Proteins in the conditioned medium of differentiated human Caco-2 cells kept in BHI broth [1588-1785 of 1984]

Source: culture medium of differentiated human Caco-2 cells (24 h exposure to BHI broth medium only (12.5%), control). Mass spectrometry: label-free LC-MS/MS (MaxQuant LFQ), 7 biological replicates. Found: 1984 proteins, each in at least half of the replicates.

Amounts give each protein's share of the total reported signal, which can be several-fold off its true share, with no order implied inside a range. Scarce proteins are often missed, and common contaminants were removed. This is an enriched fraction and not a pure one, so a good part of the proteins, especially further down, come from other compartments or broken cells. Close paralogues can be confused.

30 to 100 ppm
gene	name	known_location
ABI1	Abl interactor 1	cytoplasm and nucleus
ACOT9	Acyl-coenzyme A thioesterase 9, mitochondrial	mitochondrion
ACSS1	Acetyl-coenzyme A synthetase 2-like, mitochondrial	mitochondrion
ADAR	Double-stranded RNA-specific adenosine deaminase	cytoplasm and nucleus
ADGRG6	Adhesion G-protein coupled receptor G6	cell membrane
ADI1	Acireductone dioxygenase	cytoplasm and nucleus
AFDN	Afadin	cell junction and adherens junction
AK3	GTP:AMP phosphotransferase AK3, mitochondrial	mitochondrion
AP1S3	AP-1 complex subunit sigma-3	Golgi and cytoplasmic vesicle membrane
AP2A1	AP-2 complex subunit alpha-1	cell membrane and membrane
APPL2	DCC-interacting protein 13-beta	early endosome membrane and nucleus
ATP5PB	ATP synthase peripheral stalk subunit b, mitochondrial	mitochondrion
ATP6V1C1	V-type proton ATPase subunit C 1	cytoplasmic vesicle and secretory vesicle
B4GALT4	Beta-1,4-galactosyltransferase 4	Golgi and secreted
BCKDHA	2-oxoisovalerate dehydrogenase subunit alpha, mitochondrial	mitochondrion
BCL2L1	Bcl-2-like protein 1	mitochondrion and cytoplasmic vesicle
BRCC3	Lys-63-specific deubiquitinase BRCC36	nucleus and cytoplasm
BROX	BRO1 domain-containing protein BROX	nucleus
BUB3	Mitotic checkpoint protein BUB3	nucleus and chromosome
CACNA2D1	Voltage-dependent calcium channel subunit alpha-2/delta-1	membrane and cell membrane
CARS1	Cysteine--tRNA ligase, cytoplasmic	cytoplasm
CASP6	Caspase-6	cytoplasm and nucleus
CAST	Calpastatin	
CBS	Cystathionine beta-synthase	cytoplasm and nucleus
CCN1	CCN family member 1	secreted
CD14	Monocyte differentiation antigen CD14	cell membrane and secreted
CDK5RAP3	CDK5 regulatory subunit-associated protein 3	endoplasmic reticulum and cytoplasm
CENPV	Centromere protein V	chromosome and centromere
CFAP20	Cilia- and flagella-associated protein 20	nucleus and cytoplasm
CIAO1	Probable cytosolic iron-sulfur protein assembly protein CIAO1	cytoplasm
CLTA	Clathrin light chain A	cytoplasmic vesicle membrane and membrane
CLUH	Clustered mitochondria protein homolog	cytoplasm and cytoplasmic granule
CMBL	Carboxymethylenebutenolidase homolog	cytoplasm and cytosol
COASY	Bifunctional coenzyme A synthase	cytoplasm and mitochondrion
COPS4	COP9 signalosome complex subunit 4	cytoplasm and nucleus
COPS8	COP9 signalosome complex subunit 8	cytoplasm and nucleus
CPD	Carboxypeptidase D	cell membrane
CUL5	Cullin-5	nucleus
DCTN2	Dynactin subunit 2	cytoplasm and cytoskeleton
DDX46	Probable ATP-dependent RNA helicase DDX46	nucleus and cajal body
DDX49	Probable ATP-dependent RNA helicase DDX49	nucleus and nucleolus
DIS3	Exosome complex exonuclease RRP44	cytoplasm and nucleus
DLG1	Disks large homolog 1	cell membrane and basolateral cell membrane
DNAJA2	DnaJ homolog subfamily A member 2	membrane
DNAJA3	DnaJ homolog subfamily A member 3, mitochondrial	mitochondrion and cytoplasm
DNAJB1	DnaJ homolog subfamily B member 1	cytoplasm and nucleus
DNAJC8	DnaJ homolog subfamily C member 8	nucleus
DTD1	D-aminoacyl-tRNA deacylase 1	nucleus and cytoplasm
DYNC1LI2	Cytoplasmic dynein 1 light intermediate chain 2	cytoplasm and cytoskeleton
EHHADH	Peroxisomal bifunctional enzyme	peroxisome
EIF1	Eukaryotic translation initiation factor 1	cytoplasm
EIF2B1	Translation initiation factor eIF2B subunit alpha	cytoplasm and cytosol
EIF2B4	Translation initiation factor eIF2B subunit delta	cytoplasm and cytosol
EPS8L3	Epidermal growth factor receptor kinase substrate 8-like protein 3	cytoplasm
ERGIC1	Endoplasmic reticulum-Golgi intermediate compartment protein 1	endoplasmic reticulum and Golgi
FDXR	NADPH:adrenodoxin oxidoreductase, mitochondrial	mitochondrion
FLRT3	Leucine-rich repeat transmembrane protein FLRT3	cell membrane and presynaptic cell membrane
FN3KRP	Ketosamine-3-kinase	
FNTA	Protein farnesyltransferase/geranylgeranyltransferase type-1 subunit alpha	
FOLR1	Folate receptor alpha	cell membrane and apical cell membrane
GBF1	Golgi-specific brefeldin A-resistance guanine nucleotide exchange factor 1	Golgi and endoplasmic reticulum
GCLC	Glutamate--cysteine ligase catalytic subunit	
GET3	ATPase GET3	cytoplasm and endoplasmic reticulum
GFM1	Elongation factor G, mitochondrial	mitochondrion
GFUS	GDP-L-fucose synthase	
GMPPA	Mannose-1-phosphate guanylyltransferase regulatory subunit alpha	cytoplasm
GMPPB	Mannose-1-phosphate guanylyltransferase catalytic subunit beta	cytoplasm
GOLPH3	Golgi phosphoprotein 3	Golgi and mitochondrion
GPD2	Glycerol-3-phosphate dehydrogenase, mitochondrial	mitochondrion
GRWD1	Glutamate-rich WD repeat-containing protein 1	nucleus and nucleolus
HDAC6	Protein deacetylase HDAC6	cytoplasm and cytoskeleton
HMOX2	Heme oxygenase 2	microsome membrane and endoplasmic reticulum
HPGD	15-hydroxyprostaglandin dehydrogenase [NAD(+)]	cytoplasm
HSBP1	Heat shock factor-binding protein 1	nucleus
HSD17B11	Estradiol 17-beta-dehydrogenase 11	endoplasmic reticulum and lipid droplet
HSPA4L	Heat shock 70 kDa protein 4L	cytoplasm and nucleus
HSPBP1	Hsp70-binding protein 1	
HTATIP2	Protein HTATIP2	cytoplasm
IGF2R	Cation-independent mannose-6-phosphate receptor	Golgi and endosome membrane
IGFBP6	Insulin-like growth factor-binding protein 6	secreted
ILVBL	2-hydroxyacyl-CoA lyase 2	endoplasmic reticulum
IPO11	Importin-11	cytoplasm and nucleus
IPO4	Importin-4	cytoplasm and nucleus
ISOC2	Isochorismatase domain-containing protein 2	cytoplasm and nucleus
ISYNA1	Inositol-3-phosphate synthase 1	cytoplasm
ITM2B	Integral membrane protein 2B	Golgi and cell membrane
KDM1A	Lysine-specific histone demethylase 1A	nucleus and chromosome
LARP1	La-related protein 1	cytoplasm and cytoplasmic granule
LCMT1	Leucine carboxyl methyltransferase 1	
LMO7	LIM domain only protein 7	
LRRC1	Leucine-rich repeat-containing protein 1	cytoplasm and membrane
LSM12	Protein LSM12	cytoplasm
MAPK13	Mitogen-activated protein kinase 13	
MCM4	DNA replication licensing factor MCM4	nucleus and chromosome
MESD	LRP chaperone MESD	endoplasmic reticulum
MFGE8	Lactadherin	membrane and secreted
MGMT	Methylated-DNA--protein-cysteine methyltransferase	nucleus
MRPL21	Large ribosomal subunit protein bL21m	mitochondrion
MVK	Mevalonate kinase	cytoplasm and peroxisome
MYO18A	Unconventional myosin-XVIIIa	Golgi and cytoplasm
MYO1C	Unconventional myosin-Ic	cytoplasm and nucleus
NADSYN1	Glutamine-dependent NAD(+) synthetase	
NAGK	N-acetyl-D-glucosamine kinase	
NELFB	Negative elongation factor B	nucleus
NHLRC2	NHL repeat-containing protein 2	cytoplasm and cytosol
NOLC1	Nucleolar and coiled-body phosphoprotein 1	nucleus and nucleolus
NOP2	28S rRNA (cytosine(4447)-C(5))-methyltransferase	nucleus and nucleolus
NSUN2	RNA cytosine C(5)-methyltransferase NSUN2	nucleus and nucleolus
NUBP2	Cytosolic Fe-S cluster assembly factor NUBP2	nucleus and cytoplasm
NUP93	Nuclear pore complex protein Nup93	nucleus and nuclear pore complex
PCCB	Propionyl-CoA carboxylase beta chain, mitochondrial	mitochondrion
PDCD4	Programmed cell death protein 4	nucleus and cytoplasm
PDPR	Pyruvate dehydrogenase phosphatase regulatory subunit, mitochondrial	mitochondrion
PDXP	Chronophin	cytoplasm and cytosol
PECR	Peroxisomal trans-2-enoyl-CoA reductase	peroxisome
PHF5A	PHD finger-like domain-containing protein 5A	nucleus
PIP4K2C	Phosphatidylinositol 5-phosphate 4-kinase type-2 gamma	endoplasmic reticulum and cytoplasm
PITHD1	PITH domain-containing protein 1	cytoplasm
PITRM1	Presequence protease, mitochondrial	mitochondrion
PLOD2	Procollagen-lysine,2-oxoglutarate 5-dioxygenase 2	rough endoplasmic reticulum membrane
PMPCB	Mitochondrial-processing peptidase subunit beta	mitochondrion
POLR2H	DNA-directed RNA polymerases I, II, and III subunit RPABC3	nucleus and nucleolus
POMP	Proteasome maturation protein	cytoplasm and cytosol
POSTN	Periostin	Golgi and secreted
PPP1R14B	Protein phosphatase 1 regulatory subunit 14B	cytoplasm
PPP2R5D	Serine/threonine-protein phosphatase 2A 56 kDa regulatory subunit delta isoform	cytoplasm and nucleus
PRKACA/PRKACB	cAMP-dependent protein kinase catalytic subunit alpha	cytoplasm and cell membrane
PRKRA	Interferon-inducible double-stranded RNA-dependent protein kinase activator A	cytoplasm and perinuclear region
PROM1	Prominin-1	apical cell membrane and cell projection
PRPF40A	Pre-mRNA-processing factor 40 homolog A	nucleus
PRTFDC1	Phosphoribosyltransferase domain-containing protein 1	
PRXL2A	Peroxiredoxin-like 2A	cytoplasm and secreted
PSMB8	Proteasome subunit beta type-8	cytoplasm and nucleus
PSMG1	Proteasome assembly chaperone 1	cytoplasm and endoplasmic reticulum
PUS1	Pseudouridylate synthase 1 homolog	mitochondrion and nucleus
PYCR2	Pyrroline-5-carboxylate reductase 2	cytoplasm and mitochondrion
RAB5B	Ras-related protein Rab-5B	cell membrane and early endosome membrane
RAE1	mRNA export factor RAE1	cytoplasm and nucleus
RANBP3	Ran-binding protein 3	cytoplasm and nucleus
RAVER1	Ribonucleoprotein PTB-binding 1	nucleus and cytoplasm
RBM22	Pre-mRNA-splicing factor RBM22	nucleus and cytoplasm
RBX1	E3 ubiquitin-protein ligase RBX1	cytoplasm and nucleus
RDH11	Retinol dehydrogenase 11	endoplasmic reticulum
RHPN2	Rhophilin-2	cytoplasm and perinuclear region
RO60	RNA-binding protein RO60	cytoplasm
RPS6KA1	Ribosomal protein S6 kinase alpha-1	nucleus and cytoplasm
RRAS2/RRAS	Ras-related protein R-Ras2	cell membrane and Golgi
RRM1	Ribonucleoside-diphosphate reductase large subunit	cytoplasm
RTCA	RNA 3'-terminal phosphate cyclase	nucleus and nucleoplasm
SAFB2/SAFB	Scaffold attachment factor B2	cytoplasm and nucleus
SAP18	Histone deacetylase complex subunit SAP18	nucleus and cytoplasm
SCP2	Sterol carrier protein 2	peroxisome and cytoplasm
SEZ6L2	Seizure 6-like protein 2	cell membrane and endoplasmic reticulum
SHPK	Sedoheptulokinase	cytoplasm
SIL1	Nucleotide exchange factor SIL1	endoplasmic reticulum
SKIC8	Superkiller complex protein 8	nucleus and cytoplasm
SLC26A2	Sulfate transporter	cell membrane and apical cell membrane
SLIRP	SRA stem-loop-interacting RNA-binding protein, mitochondrial	mitochondrion and nucleus
SMARCA5/SMARCA1	SWI/SNF-related matrix-associated actin-dependent regulator of chromatin subfamily A member 5	nucleus and chromosome
SNX4	Sorting nexin-4	early endosome membrane
SPAG9	C-Jun-amino-terminal kinase-interacting protein 4	cytoplasm and perinuclear region
SPRYD4	SPRY domain-containing protein 4	
SRP72	Signal recognition particle subunit SRP72	cytoplasm and endoplasmic reticulum
SRPRA	Signal recognition particle receptor subunit alpha	endoplasmic reticulum
STX7	Syntaxin-7	early endosome membrane
SULT1B1	Sulfotransferase 1B1	cytoplasm
SUPT5H	Transcription elongation factor SPT5	nucleus
SYAP1	Synapse-associated protein 1	cytoplasm and perinuclear region
TBCB	Tubulin-folding cofactor B	cytoplasm and cytoskeleton
TBCE	Tubulin-specific chaperone E	cytoplasm and cytoskeleton
TBRG4	FAST kinase domain-containing protein 4	mitochondrion
TCEA1/TCEA2	Transcription elongation factor A protein 1	nucleus
TGFBR3	Transforming growth factor beta receptor type 3	cell membrane and secreted
THUMPD1	THUMP domain-containing protein 1	
TIAL1	Nucleolysin TIAR	nucleus and cytoplasm
TIMM44	Mitochondrial import inner membrane translocase subunit TIM44	mitochondrion
TJP1	Tight junction protein 1	cell membrane and cell junction
TMEM263	Transmembrane protein 263	membrane
TMEM33	Transmembrane protein 33	endoplasmic reticulum and melanosome
TMOD3	Tropomodulin-3	cytoplasm and cytoskeleton
TOM1	Target of Myb1 membrane trafficking protein	cytoplasm and endosome membrane
TOMM34	Mitochondrial import receptor subunit TOM34	cytoplasm and mitochondrion
TOMM70	Mitochondrial import receptor subunit TOM70	mitochondrion
TRMT112	Multifunctional methyltransferase subunit TRM112-like protein	nucleus and nucleoplasm
TUBB4A	Tubulin beta-4A chain	cytoplasm and cytoskeleton
UBE2V2	Ubiquitin-conjugating enzyme E2 variant 2	
UBR4	E3 ubiquitin-protein ligase UBR4	cytoplasm and cytoskeleton
USP10	Ubiquitin carboxyl-terminal hydrolase 10	cytoplasm and nucleus
USP39	Ubiquitin carboxyl-terminal hydrolase 39	nucleus
USP9X	Ubiquitin carboxyl-terminal hydrolase 9X	cytoplasm and cytosol
WASF2	Actin-binding protein WASF2	cytoplasm and cytoskeleton
WDR5	WD repeat-containing protein 5	nucleus
WDR82	WD repeat-containing protein 82	nucleus and chromosome
XPO7	Exportin-7	cytoplasm and nucleus
YAP1	Transcriptional coactivator YAP1	cytoplasm and nucleus
YARS2	Tyrosine--tRNA ligase, mitochondrial	mitochondrion
YWHAH	14-3-3 protein eta	
ZFPL1	Zinc finger protein-like 1	Golgi